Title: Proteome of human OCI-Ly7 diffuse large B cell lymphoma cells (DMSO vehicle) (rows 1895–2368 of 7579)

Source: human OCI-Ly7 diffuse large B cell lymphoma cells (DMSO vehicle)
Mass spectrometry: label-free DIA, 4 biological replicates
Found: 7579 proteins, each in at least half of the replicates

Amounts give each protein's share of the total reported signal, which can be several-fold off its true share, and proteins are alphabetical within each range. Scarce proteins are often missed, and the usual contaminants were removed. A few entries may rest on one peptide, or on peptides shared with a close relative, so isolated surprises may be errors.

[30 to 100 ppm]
gene,name
AAAS,Aladin
ACADVL,"Very long-chain specific acyl-CoA dehydrogenase, mitochondrial"
ACAP2,"Arf-GAP with coiled-coil, ANK repeat and PH domain-containing protein 2"
ACO1,Cytoplasmic aconitate hydratase
ACSL4,Long-chain-fatty-acid--CoA ligase 4
ADAM10,Disintegrin and metalloproteinase domain-containing protein 10
ADNP,Activity-dependent neuroprotector homeobox protein
AFF3,AF4/FMR2 family member 3
AGL,Glycogen debranching enzyme
AKAP17A,A-kinase anchor protein 17A
AKR7A2/AKR7L,Aflatoxin B1 aldehyde reductase member 2
AP1M1,AP-1 complex subunit mu-1
AP2S1,AP-2 complex subunit sigma
AP3S1,AP-3 complex subunit sigma-1
APIP,Methylthioribulose-1-phosphate dehydratase
APLP2,Amyloid beta precursor like protein 2
APMAP,Adipocyte plasma membrane-associated protein
AQR/RRP12,RNA helicase aquarius
ARF6,ADP-ribosylation factor 6
ARHGAP15,Rho GTPase-activating protein 15
ARHGAP45,Rho GTPase-activating protein 45
ARMC1,Armadillo repeat-containing protein 1
ARMC6,Armadillo repeat-containing protein 6
ARPC1A,Actin-related protein 2/3 complex subunit 1A
ARPP19,cAMP-regulated phosphoprotein 19
ATOX1,Copper transport protein ATOX1
ATP2A3,Sarcoplasmic/endoplasmic reticulum calcium ATPase 3
ATP2B4,Plasma membrane calcium-transporting ATPase 4
ATP4A,Potassium-transporting ATPase alpha chain 1
AUP1,Lipid droplet-regulating VLDL assembly factor AUP1
AURKA,Aurora kinase A
BAG6,Large proline-rich protein BAG6
BCAT1,"Branched-chain-amino-acid aminotransferase, cytosolic"
BCL7A/BCL7B,B-cell CLL/lymphoma 7 protein family member A
BID,BH3-interacting domain death agonist
BLNK,B-cell linker protein
BMP2K,BMP-2-inducible protein kinase
BRCC3,Lys-63-specific deubiquitinase BRCC36
BTAF1,TATA-binding protein-associated factor 172
BTF3L4,Transcription factor BTF3 homolog 4
C19orf53,Leydig cell tumor 10 kDa protein homolog
C5orf22,UPF0489 protein C5orf22
CAAP1,Caspase activity and apoptosis inhibitor 1
CAB39,Calcium-binding protein 39
CAB39L,Calcium-binding protein 39-like
CADM1,Cell adhesion molecule 1
CARD11,Caspase recruitment domain-containing protein 11
CASP1,Caspase-1
CCDC22,Coiled-coil domain-containing protein 22
CCDC25,Coiled-coil domain-containing protein 25
CCDC43,Coiled-coil domain-containing protein 43
CCDC50,Coiled-coil domain-containing protein 50
CCDC6,Coiled-coil domain-containing protein 6
CCDC86,Coiled-coil domain-containing protein 86
CCND3,G1/S-specific cyclin-D3
CCNT1,Cyclin-T1
CD81,CD81 antigen
CDAN1,Codanin-1
CDC23,Cell division cycle protein 23 homolog
CDC73,Parafibromin
CDCA8,Borealin
CDK5RAP3,CDK5 regulatory subunit-associated protein 3
CEND1,Cell cycle exit and neuronal differentiation protein 1
CETN2,Centrin-2
CFAP298,Cilia- and flagella-associated protein 298
CHD1L,Chromodomain-helicase-DNA-binding protein 1-like
CHEK1,Serine/threonine-protein kinase Chk1
CHMP1B,Charged multivesicular body protein 1b
CHMP2B,Charged multivesicular body protein 2b
CHRAC1,Chromatin accessibility complex protein 1
CHTF18/TBCE,Chromosome transmission fidelity protein 18 homolog
CIAO1,Probable cytosolic iron-sulfur protein assembly protein CIAO1
CIRBP,Cold-inducible RNA-binding protein
CISD1,CDGSH iron-sulfur domain-containing protein 1
CKAP2,Cytoskeleton-associated protein 2
CLPB,Mitochondrial disaggregase
CLPTM1,Putative lipid scramblase CLPTM1
CLPTM1L,Lipid scramblase CLPTM1L
CLPX,"ATP-dependent clpX-like chaperone, mitochondrial"
CLSPN,Claspin
CMC1,COX assembly mitochondrial protein homolog
CNOT3,CCR4-NOT transcription complex subunit 3
CNP,"2',3'-cyclic-nucleotide 3'-phosphodiesterase"
CNPY2,Protein canopy homolog 2
COA3,"Cytochrome c oxidase assembly factor 3 homolog, mitochondrial"
COG4,Conserved oligomeric Golgi complex subunit 4
COG6,Conserved oligomeric Golgi complex subunit 6
COMMD2,COMM domain-containing protein 2
COMMD3,COMM domain-containing protein 3
COX19,Cytochrome c oxidase assembly protein COX19
CPSF1,Cleavage and polyadenylation specificity factor subunit 1
CPSF2,Cleavage and polyadenylation specificity factor subunit 2
CRK,Adapter molecule crk
CSNK1A1,Casein kinase I isoform alpha
CSTF2T,Cleavage stimulation factor subunit 2 tau variant
CTPS2,CTP synthase 2
CUL2,Cullin-2
CUL3,Cullin-3
CWC22,Pre-mRNA-splicing factor CWC22 homolog
CWF19L1,CWF19-like protein 1
CYBC1,Cytochrome b-245 chaperone 1
CYP51A1,Lanosterol 14-alpha demethylase
CZIB,CXXC motif containing zinc binding protein
DAD1,Dolichyl-diphosphooligosaccharide--protein glycosyltransferase subunit DAD1
DAP,Death-associated protein 1
DAP3,Small ribosomal subunit protein mS29
DARS2,"Aspartate--tRNA ligase, mitochondrial"
DAXX,Death domain-associated protein 6
DCAF13,DDB1- and CUL4-associated factor 13
DCPS,m7GpppX diphosphatase
DCXR,L-xylulose reductase
DDX46,Probable ATP-dependent RNA helicase DDX46
DDX47,Probable ATP-dependent RNA helicase DDX47
DDX56,Probable ATP-dependent RNA helicase DDX56
DERA,Deoxyribose-phosphate aldolase
DERL1,Derlin-1
DHX16,Pre-mRNA-splicing factor ATP-dependent RNA helicase DHX16
DIMT1,Dimethyladenosine transferase
DNA2,DNA replication ATP-dependent helicase/nuclease DNA2
DNAJC11,DnaJ homolog subfamily C member 11
DNAJC2,DnaJ homolog subfamily C member 2
DNMBP,Dynamin-binding protein
DNPEP,Aspartyl aminopeptidase
DPM1,Dolichol-phosphate mannosyltransferase subunit 1
DRG1,Developmentally-regulated GTP-binding protein 1
DRG2,Developmentally-regulated GTP-binding protein 2
DYNLRB1,Dynein light chain roadblock-type 1
DYNLT1,Dynein light chain Tctex-type 1
EDC3,Enhancer of mRNA-decapping protein 3
EIF1AD,Probable RNA-binding protein EIF1AD
EIF2B5,Translation initiation factor eIF2B subunit epsilon
ELL,RNA polymerase II elongation factor ELL
EMC7,Endoplasmic reticulum membrane protein complex subunit 7
EMG1,Ribosomal RNA small subunit methyltransferase NEP1
EML4,Echinoderm microtubule-associated protein-like 4
ENSA/ARPP19,Alpha-endosulfine
ERAP1,Endoplasmic reticulum aminopeptidase 1
ERGIC1,Endoplasmic reticulum-Golgi intermediate compartment protein 1
EXOSC10,Exosome complex component 10
EXOSC6,Exosome complex component MTR3
FABP6,Gastrotropin
FAM98A,Protein FAM98A
FANCD2,Fanconi anemia group D2 protein
FDX1,"Adrenodoxin, mitochondrial"
FLII,Protein flightless-1 homolog
FNBP1,Formin-binding protein 1
FOXK1,Forkhead box protein K1
FTSJ3,pre-rRNA 2'-O-ribose RNA methyltransferase FTSJ3
FXN,"Frataxin, mitochondrial"
GCHFR,GTP cyclohydrolase 1 feedback regulatory protein
GDI1,Rab GDP dissociation inhibitor alpha
GEMIN5,Gem-associated protein 5
GFUS,GDP-L-fucose synthase
GGCT,Gamma-glutamylcyclotransferase
GGH,Gamma-glutamyl hydrolase
GHITM,Growth hormone-inducible transmembrane protein
GIT2,ARF GTPase-activating protein GIT2
GLG1,Golgi apparatus protein 1
GLMN,Glomulin
GMPPA,Mannose-1-phosphate guanylyltransferase regulatory subunit alpha
GNE,Bifunctional UDP-N-acetylglucosamine 2-epimerase/N-acetylmannosamine kinase
GNL3,Guanine nucleotide-binding protein-like 3
GPATCH4,G patch domain-containing protein 4
GTF2E1,General transcription factor IIE subunit 1
GTF2F1,General transcription factor IIF subunit 1
GTF2H4,General transcription factor IIH subunit 4
GTSE1,G2 and S phase-expressed protein 1
H2BC12L,Histone H2B type F-S
HACD2,Very-long-chain (3R)-3-hydroxyacyl-CoA dehydratase 2
HAUS7,HAUS augmin-like complex subunit 7
HBS1L,HBS1-like protein
HCCS,Holocytochrome c-type synthase
HDAC6,Protein deacetylase HDAC6
HDHD3,Haloacid dehalogenase-like hydrolase domain-containing protein 3
HELLS,Lymphoid-specific helicase
HEXA,Beta-hexosaminidase subunit alpha
HINT2,Adenosine 5'-monophosphoramidase HINT2
HJURP,Holliday junction recognition protein
HLA-H,"Putative HLA class I histocompatibility antigen, alpha chain H"
HMCES,Abasic site processing protein HMCES
HMMR,Hyaluronan mediated motility receptor
HTATSF1,17S U2 SnRNP complex component HTATSF1
IARS2,"Isoleucine--tRNA ligase, mitochondrial"
IFT27,Intraflagellar transport protein 27 homolog
IMP4,U3 small nucleolar ribonucleoprotein protein IMP4
IMPA1,Inositol monophosphatase 1
INCENP,Inner centromere protein
ING5,Inhibitor of growth protein 5
INPP5D,"Phosphatidylinositol 3,4,5-trisphosphate 5-phosphatase 1"
IRF3,Interferon regulatory factor 3
IRF4,Interferon regulatory factor 4
ISOC1,Isochorismatase domain-containing protein 1
KGD4,Alpha-ketoglutarate dehydrogenase component 4
KIF20B,Kinesin-like protein KIF20B
KNTC1,Kinetochore-associated protein 1
KRI1,Protein KRI1 homolog
LAGE3,EKC/KEOPS complex subunit LAGE3
LARP4,La-related protein 4
LARP7,La-related protein 7
LARS2,"Leucine--tRNA ligase, mitochondrial"
LAS1L,Ribosomal biogenesis protein LAS1L
LCK/FYN/SRC/…,Tyrosine-protein kinase Lck
LEO1,RNA polymerase-associated protein LEO1
LIMD2,LIM domain-containing protein 2
LIN7C/LIN7A,Protein lin-7 homolog C
LNPEP,Leucyl-cystinyl aminopeptidase
LRSAM1,E3 ubiquitin-protein ligase LRSAM1
LSG1,Large subunit GTPase 1 homolog
LSS,Lanosterol synthase
LYAR,Cell growth-regulating nucleolar protein
M6PR,Cation-dependent mannose-6-phosphate receptor
MACF1,"Microtubule-actin cross-linking factor 1, isoforms 1/2/3/4/5"
MAP2K6/MAP2K3,Dual specificity mitogen-activated protein kinase kinase 6
MAPKAPK3,MAP kinase-activated protein kinase 3
MCCC1,"Methylcrotonoyl-CoA carboxylase subunit alpha, mitochondrial"
MCCC2,"Methylcrotonoyl-CoA carboxylase beta chain, mitochondrial"
MCMBP,Mini-chromosome maintenance complex-binding protein
MEF2B,Myocyte-specific enhancer factor 2B
MEF2D/MEF2C/MEF2A,Myocyte-specific enhancer factor 2D
METAP1,Methionine aminopeptidase 1
METTL9,Protein-L-histidine N-pros-methyltransferase
MFHAS1,Malignant fibrous histiocytoma-amplified sequence 1
MGST3,"Glutathione S-transferase 3, mitochondrial"
MICOS10,MICOS complex subunit MIC10
MIX23,Protein MIX23
MLEC,Malectin
MLH1,DNA mismatch repair protein Mlh1
MMAB,Corrinoid adenosyltransferase MMAB
MPHOSPH10,U3 small nucleolar ribonucleoprotein protein MPP10
MPHOSPH8,M-phase phosphoprotein 8
MPST,3-mercaptopyruvate sulfurtransferase
MRPL12,Large ribosomal subunit protein bL12m
MRPL13,Large ribosomal subunit protein uL13m
MRPL16,Large ribosomal subunit protein uL16m
MRPL17,Large ribosomal subunit protein bL17m
MRPL20,Large ribosomal subunit protein bL20m
MRPL23,Large ribosomal subunit protein uL23m
MRPL24,Large ribosomal subunit protein uL24m
MRPL27,Large ribosomal subunit protein bL27m
MRPL3,Large ribosomal subunit protein uL3m
MRPL37,Large ribosomal subunit protein mL37
MRPL43,Large ribosomal subunit protein mL43
MRPL51,Large ribosomal subunit protein mL51
MRPS16,Small ribosomal subunit protein bS16m
MRPS18A,Large ribosomal subunit protein mL66
MRPS25,Small ribosomal subunit protein mS25
MRPS26,Small ribosomal subunit protein mS26
MRPS31,Small ribosomal subunit protein mS31
MRPS33,Small ribosomal subunit protein mS33
MRPS34,Small ribosomal subunit protein mS34
MRPS5,Small ribosomal subunit protein uS5m
MRPS7,Small ribosomal subunit protein uS7m
MRPS9,Small ribosomal subunit protein uS9m
MSI2,RNA-binding protein Musashi homolog 2
MTPAP,"Poly(A) RNA polymerase, mitochondrial"
MTPN,Myotrophin
MTR,Methionine synthase
MVK,Mevalonate kinase
MYD88,Myeloid differentiation primary response protein MyD88
MYO1G,Unconventional myosin-Ig
NCLN,BOS complex subunit NCLN
NDUFA2,NADH dehydrogenase [ubiquinone] 1 alpha subcomplex subunit 2
NDUFA4,Cytochrome c oxidase subunit NDUFA4
NDUFA8,NADH dehydrogenase [ubiquinone] 1 alpha subcomplex subunit 8
NDUFA9,"NADH dehydrogenase [ubiquinone] 1 alpha subcomplex subunit 9, mitochondrial"
NDUFB4,NADH dehydrogenase [ubiquinone] 1 beta subcomplex subunit 4
NDUFB7,NADH dehydrogenase [ubiquinone] 1 beta subcomplex subunit 7
NDUFS6,"NADH dehydrogenase [ubiquinone] iron-sulfur protein 6, mitochondrial"
NDUFV1,"NADH dehydrogenase [ubiquinone] flavoprotein 1, mitochondrial"
NELFB,Negative elongation factor B
NELFCD,Negative elongation factor C/D
NEMF,Ribosome quality control complex subunit NEMF
NFS1,Cysteine desulfurase
NGDN,Neuroguidin
NGLY1,Peptide-N(4)-(N-acetyl-beta-glucosaminyl)asparagine amidase
NIT2,Omega-amidase NIT2
NKRF,NF-kappa-B-repressing factor
NOA1,Nitric oxide-associated protein 1
NOC2L,Nucleolar complex protein 2 homolog
NOC3L,Nucleolar complex protein 3 homolog
NOL7,U3 small nucleolar RNA-associated protein NOL7
NOL9,Polynucleotide 5'-hydroxyl-kinase NOL9
NOMO1/NOMO3/NOMO2,BOS complex subunit NOMO1
NUFIP2,FMR1-interacting protein NUFIP2
NUGGC,Nuclear GTPase SLIP-GC
NUP133,Nuclear pore complex protein Nup133
NUP153,Nuclear pore complex protein Nup153
NUP160,Nuclear pore complex protein Nup160
NUP214,Nuclear pore complex protein Nup214
NUP43,Nucleoporin Nup43
NUP85,Nuclear pore complex protein Nup85
NUP88,Nuclear pore complex protein Nup88
OAS2,2'-5'-oligoadenylate synthase 2
OAT,"Ornithine aminotransferase, mitochondrial"
OCIAD2,OCIA domain-containing protein 2
OSBP,Oxysterol-binding protein 1
OXCT1,"Succinyl-CoA:3-ketoacid coenzyme A transferase 1, mitochondrial"
PACSIN2,Protein kinase C and casein kinase substrate in neurons protein 2
PAF1,RNA polymerase II-associated factor 1 homolog
PAM16,Mitochondrial import inner membrane translocase subunit TIM16
PAPOLG,Poly(A) polymerase gamma
PARN,Poly(A)-specific ribonuclease PARN
PASK,PAS domain-containing serine/threonine-protein kinase
PDCD6,Programmed cell death protein 6
PDE12,"2',5'-phosphodiesterase 12"
PDPR,"Pyruvate dehydrogenase phosphatase regulatory subunit, mitochondrial"
PEF1,Peflin
PEPD,Xaa-Pro dipeptidase
PEX11B,Peroxisomal membrane protein 11B
PGRMC1,Membrane-associated progesterone receptor component 1
PHF14,PHD finger protein 14
PHF3,PHD finger protein 3
PITHD1,PITH domain-containing protein 1
PLP2,Proteolipid protein 2
PLPBP,Pyridoxal phosphate homeostasis protein
PMVK,Phosphomevalonate kinase
POC1A,POC1 centriolar protein homolog A
POGZ,Pogo transposable element with ZNF domain
POLA2,DNA polymerase alpha subunit B
POLD2,DNA polymerase delta subunit 2
POLR1A,DNA-directed RNA polymerase I subunit RPA1
POLR1E,DNA-directed RNA polymerase I subunit RPA49
POLR2L,"DNA-directed RNA polymerases I, II, and III subunit RPABC5"
POLRMT,"DNA-directed RNA polymerase, mitochondrial"
PPAT,Amidophosphoribosyltransferase
PPM1A,Protein phosphatase 1A
PPP2R1B,Serine/threonine-protein phosphatase 2A 65 kDa regulatory subunit A beta isoform
PPP2R5C,Serine/threonine-protein phosphatase 2A 56 kDa regulatory subunit gamma isoform
PPP2R5D/PPP2R5C,Serine/threonine-protein phosphatase 2A 56 kDa regulatory subunit delta isoform
PREPL,Prolyl endopeptidase-like
PRP4K,Serine/threonine-protein kinase PRP4 homolog
PRPF38A,Pre-mRNA-splicing factor 38A
PSME3IP1,PSME3-interacting protein
PSME4,Proteasome activator complex subunit 4
PSPH,Phosphoserine phosphatase
PTCD3,Small ribosomal subunit protein mS39
PTP4A2/PTP4A1,Protein tyrosine phosphatase type IVA 2
PTPN11,Tyrosine-protein phosphatase non-receptor type 11
PTPRCAP,Protein tyrosine phosphatase receptor type C-associated protein
PTRH2,"Peptidyl-tRNA hydrolase 2, mitochondrial"
PUM3,Pumilio homolog 3
PURA,Transcriptional activator protein Pur-alpha
PWP1,Periodic tryptophan protein 1 homolog
QTRT2,Queuine tRNA-ribosyltransferase accessory subunit 2
RAB18,Ras-related protein Rab-18
RAB2B,Ras-related protein Rab-2B
RALGAPA2/RPL26/RPL26L1,Ral GTPase-activating protein subunit alpha-2
RANBP3,Ran-binding protein 3
RBM15,RNA-binding protein 15
RBM28,RNA-binding protein 28
RELA,Transcription factor p65
RFC5,Replication factor C subunit 5
RHEB,GTP-binding protein Rheb
RING1,E3 ubiquitin-protein ligase RING1
ROMO1,Reactive oxygen species modulator 1
RPE/RPEL1,Ribulose-phosphate 3-epimerase
RPP30,Ribonuclease P protein subunit p30
RPRD1B,Regulation of nuclear pre-mRNA domain-containing protein 1B
RPRD2,Regulation of nuclear pre-mRNA domain-containing protein 2
RPS27L,Ribosomal protein eS27-like
RPS6KA1,Ribosomal protein S6 kinase alpha-1
RRP9,U3 small nucleolar RNA-interacting protein 2
RTCA,RNA 3'-terminal phosphate cyclase
RUFY1,RUN and FYVE domain-containing protein 1
SAAL1,Protein SAAL1
SAMHD1,Deoxynucleoside triphosphate triphosphohydrolase SAMHD1
SART1,U4/U6.U5 tri-snRNP-associated protein 1
SASH3,SAM and SH3 domain-containing protein 3
SCD,Stearoyl-CoA desaturase
SCRIB,Protein scribble homolog
SDAD1,Protein SDA1 homolog
SDCBP,Syntenin-1
SDHB,"Succinate dehydrogenase [ubiquinone] iron-sulfur subunit, mitochondrial"
SEC23A,Protein transport protein Sec23A
SEC63,Translocation protein SEC63 homolog
SH3GL1,Endophilin-A2
SH3GLB1,Endophilin-B1
SH3GLB2/SH3GLB1,Endophilin-B2
SH3KBP1,SH3 domain-containing kinase-binding protein 1
SHMT1,"Serine hydroxymethyltransferase, cytosolic"
SHOC2,Leucine-rich repeat protein SHOC-2
SLC1A5,Neutral amino acid transporter B(0)
SLC25A12,"Electrogenic aspartate/glutamate antiporter SLC25A12, mitochondrial"
SLC25A22/SLC25A18,Mitochondrial glutamate carrier 1
SLC2A5,"Solute carrier family 2, facilitated glucose transporter member 5"
SLC43A3,Equilibrative nucleobase transporter 1
SLTM,SAFB-like transcription modulator
SMAP1,Stromal membrane-associated protein 1
SMAP2,Stromal membrane-associated protein 2
SMARCAD1,SWI/SNF-related matrix-associated actin-dependent regulator of chromatin subfamily A containing DEAD/H box 1
SMARCD2,SWI/SNF-related matrix-associated actin-dependent regulator of chromatin subfamily D member 2
SMYD5,Protein-lysine N-trimethyltransferase SMYD5
SNAP23,Synaptosomal-associated protein 23
SNX27,Sorting nexin-27
SPC25,Kinetochore protein Spc25
SRPK1,SRSF protein kinase 1
SSR3,Translocon-associated protein subunit gamma
STAG2,Cohesin subunit SA-2
STAMBP,STAM-binding protein
STAT2,Signal transducer and activator of transcription 2
STK10,Serine/threonine-protein kinase 10
STK24/STK26/STK25,Serine/threonine-protein kinase 24
STT3B,Dolichyl-diphosphooligosaccharide--protein glycosyltransferase subunit STT3B
STUB1,E3 ubiquitin-protein ligase CHIP
STX4,Syntaxin-4
STXBP2,Syntaxin-binding protein 2
STXBP6,Syntaxin-binding protein 6
SUPT6H,Transcription elongation factor SPT6
SYAP1,Synapse-associated protein 1
TAP2,Antigen peptide transporter 2
TBC1D5,TBC1 domain family member 5
TBCE,Tubulin-specific chaperone E
TBL2,Transducin beta-like protein 2
TBL3,Transducin beta-like protein 3
TERF2,Telomeric repeat-binding factor 2
TERF2IP,Telomeric repeat-binding factor 2-interacting protein 1
THG1L,Probable tRNA(His) guanylyltransferase
THOC2,THO complex subunit 2
THOC7,THO complex subunit 7
TIA1,Cytotoxic granule associated RNA binding protein TIA1
TMA16,Translation machinery-associated protein 16
TMEM268,Transmembrane protein 268
TMEM59,Transmembrane protein 59
TOLLIP,Toll-interacting protein
TOMM22,Mitochondrial import receptor subunit TOM22 homolog
TP53RK,EKC/KEOPS complex subunit TP53RK
TPM1,Tropomyosin alpha-1 chain
TRAM1,Translocating chain-associated membrane protein 1
TRMT6,tRNA (adenine(58)-N(1))-methyltransferase non-catalytic subunit TRM6
TRNT1,"CCA tRNA nucleotidyltransferase 1, mitochondrial"
TSFM,"Elongation factor Ts, mitochondrial"
TSNAX,Translin-associated protein X
TST,Thiosulfate sulfurtransferase
TTC9C,Tetratricopeptide repeat protein 9C
TUBGCP2,Gamma-tubulin complex component 2
TXNDC12,Thioredoxin domain-containing protein 12
UBA5,Ubiquitin-like modifier-activating enzyme 5
UBAP2,Ubiquitin-associated protein 2
UBE2G2,Ubiquitin-conjugating enzyme E2 G2
UBE2H,Ubiquitin-conjugating enzyme E2 H
UBE2J1,Ubiquitin-conjugating enzyme E2 J1
UBE2R2/CDC34,Ubiquitin-conjugating enzyme E2 R2
UBE2Z,Ubiquitin-conjugating enzyme E2 Z
UBE4A,Ubiquitin conjugation factor E4 A
UCK2/UCK1,Uridine-cytidine kinase 2
UFD1,Ubiquitin recognition factor in ER-associated degradation protein 1
UGGT1,UDP-glucose:glycoprotein glucosyltransferase 1
UPF2,Regulator of nonsense transcripts 2
UQCRH/UQCRHL,"Cytochrome b-c1 complex subunit 6, mitochondrial"
USP10,Ubiquitin carboxyl-terminal hydrolase 10
USP39,Ubiquitin carboxyl-terminal hydrolase 39
VARS2,"Valine--tRNA ligase, mitochondrial"
VAT1,Synaptic vesicle membrane protein VAT-1 homolog
VPS18,Vacuolar protein sorting-associated protein 18 homolog
VPS51,Vacuolar protein sorting-associated protein 51 homolog
VPS52,Vacuolar protein sorting-associated protein 52 homolog
WAS,Actin nucleation-promoting factor WAS
WDR33,pre-mRNA 3' end processing protein WDR33
WDR36,WD repeat-containing protein 36
WDR4,tRNA (guanine-N(7)-)-methyltransferase non-catalytic subunit WDR4
WDR77,Methylosome protein WDR77
XPO6,Exportin-6
XPOT,Exportin-T
XRCC1,DNA repair protein XRCC1
YTHDF3/YTHDF1,YTH domain-containing family protein 3
ZC3H11A/ZC3H11C,Zinc finger CCCH domain-containing protein 11A
ZC3H14,Zinc finger CCCH domain-containing protein 14
ZC3H4,Zinc finger CCCH domain-containing protein 4
ZFYVE16,Zinc finger FYVE domain-containing protein 16
ZMAT2,Zinc finger matrin-type protein 2
ZNF706,Zinc finger protein 706
ZNRF2,E3 ubiquitin-protein ligase ZNRF2
ZW10,Centromere/kinetochore protein zw10 homolog
ZWILCH,Protein zwilch homolog